## Stem-specific protein TSJT1 (LOC107933114) in Gossypium hirsutum

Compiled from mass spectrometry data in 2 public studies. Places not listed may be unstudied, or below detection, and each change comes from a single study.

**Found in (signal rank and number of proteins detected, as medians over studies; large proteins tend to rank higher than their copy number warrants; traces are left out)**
pollen  no. 460 of 810 (1 study)
mature pollen  no. 1300 of 4400 (1 study)
pollen, binucleate microspore stage  no. 1800 of 4500 (1 study)
pollen, uninucleate microspore stage  no. 2800 of 4400 (1 study)